# Pseudomonas aeruginosa FAD-binding FR-type domain-containing protein (PA2033)

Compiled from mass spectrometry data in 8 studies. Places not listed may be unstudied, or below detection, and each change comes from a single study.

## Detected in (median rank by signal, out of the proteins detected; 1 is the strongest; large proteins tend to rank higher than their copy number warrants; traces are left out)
- cultured cells | #1200 of 2800 (7 studies, 420 to 2000)

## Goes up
- hydrogen peroxide (2 h) vs untreated 2 h control — Pseudomonas aeruginosa clinical isolate LESB58 grown in cation-adjusted Mueller-Hinton broth — 15× (n=4)

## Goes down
- oxaborole-resistant mutant 5 vs wild type — Pseudomonas aeruginosa cultured in LB medium to early stationary phase — 1.6× (n=4)
- oxaborole-resistant mutant 7 vs wild type — Pseudomonas aeruginosa cultured in LB medium to early stationary phase — 1.8× (n=4)
- oxaborole-resistant mutant 10 vs wild type — Pseudomonas aeruginosa cultured in LB medium to early stationary phase — 2× (n=4)
- oxaborole-resistant mutant 11 vs wild type — Pseudomonas aeruginosa cultured in LB medium to early stationary phase — 2.3× (n=4)

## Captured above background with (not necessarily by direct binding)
- heme probe IW02 vs DMSO — probe-labelled, biotin-enriched proteins from Pseudomonas aeruginosa PAO1 cells — 5.2× (n=4)
- heme probe IW28 vs DMSO — probe-labelled, biotin-enriched proteins from Pseudomonas aeruginosa PAO1 cells — 6× (n=4)